**PE 18:1_20:2**

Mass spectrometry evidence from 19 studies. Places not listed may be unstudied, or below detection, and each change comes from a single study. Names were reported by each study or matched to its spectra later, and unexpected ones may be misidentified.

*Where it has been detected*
MIA PaCa-2 cells (Homo sapiens)	2 studies
PANC-1 cells (Homo sapiens)	2 studies
bone marrow-derived macrophages (Mus musculus)	2 studies
liver (Mus musculus)	2 studies
1771 cells (Canis lupus familiaris)	1 study
Abram cells (Canis lupus familiaris)	1 study
Angus cells (Canis lupus familiaris)	1 study
Bliley cells (Canis lupus familiaris)	1 study
C2 cells (Canis lupus familiaris)	1 study
CTAC cells (Canis lupus familiaris)	1 study
Cindy-HSA cells (Canis lupus familiaris)	1 study
D17 cells (Canis lupus familiaris)	1 study
Gracie cells (Canis lupus familiaris)	1 study
Jones cells (Canis lupus familiaris)	1 study
Moresco cells (Canis lupus familiaris)	1 study
OSA8 cells (Canis lupus familiaris)	1 study
SB cells (Canis lupus familiaris)	1 study
STSA-1 cells (Canis lupus familiaris)	1 study
Tyler2 cells (Canis lupus familiaris)	1 study
K562 cells (Homo sapiens)	1 study
tongue (Homo sapiens)	1 study
blood plasma (Homo sapiens)	1 study
A375 cells (Homo sapiens)	1 study
MCF-7 cells (Homo sapiens)	1 study
T-47D cells (Homo sapiens)	1 study
A549 cells (Homo sapiens)	1 study
Hep3B cells (Homo sapiens)	1 study
embryonic fibroblasts (Mus musculus)	1 study
spleen (Myotis lucifugus)	1 study
spleen (Myotis lucifugus with Pseudogymnoascus destructans)	1 study
white adipose tissue (Myotis lucifugus)	1 study
optic tectum (Xenopus laevis)	1 study

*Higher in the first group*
bone marrow-derived macrophages from male C57BL/6J mice; TLR2 ligand (48 h) vs untreated: 2.2× (n=4)
bone marrow-derived macrophages from male C57BL/6J mice; TLR7 ligand (48 h) vs untreated: 1.9× (n=4)
bone marrow-derived macrophages from male C57BL/6J mice; TLR9 ligand (48 h) vs untreated: 2.4× (n=4)
bone marrow-derived macrophages from male C57BL/6J mice; TLR2 ligand (48 h) vs no ligand, both preloaded with acetylated LDL: 1.9× (n=4); this study has 2 more such comparisons
bone marrow-derived macrophages from C57BL/6J mice, IFNAR knockout; interferon-gamma vs untreated, in IFNAR knockout cells: 1.6× (n=4)
liver of adult male mice; chronic 10% CCl4 vs olive oil control: 2.2× (n=6)
tongue epithelial tissue of oral cancer patients; oral squamous cell carcinoma vs healthy contralateral tongue tissue: 2.4× (n=10)

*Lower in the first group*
human A375 melanoma cells; ranolazine vs no ranolazine, in vemurafenib-resistant cells: 2.2× (n=4)
bone marrow-derived macrophages from male C57BL/6J mice; TLR3 ligand (48 h) vs untreated: 2× (n=4)
bone marrow-derived macrophages differentiated in culture from C57BL/6J mice; TLR3 ligand (24 h) vs untreated: 1.6× (n=4)
bone marrow-derived macrophages differentiated in culture from C57BL/6J mice; TLR3 ligand (48 h) vs untreated: 3.3× (n=4)
bone marrow-derived macrophages from C57BL/6J mice; TLR3 ligand (48 h) vs untreated, wild type: 2.5× (n=3)
bone marrow-derived macrophages from C57BL/6J mice; TLR4 ligand (48 h) vs untreated, wild type: 1.5× (n=4)
bone marrow-derived macrophages from C57BL/6J mice; TLR3 ligand (48 h) vs untreated: 1.9× (n=4)
bone marrow-derived macrophages from C57BL/6J mice, wild-type; TLR3 ligand vs untreated: 2× (n=4)
bone marrow-derived macrophages from C57BL/6J mice, IFNAR knockout; TLR4 ligand plus interferon-gamma vs untreated, in IFNAR knockout cells: 1.7× (n=4)
human MCF-7 breast cancer cells; giredestrant (14 days) vs DMSO: 1.8× (n=4)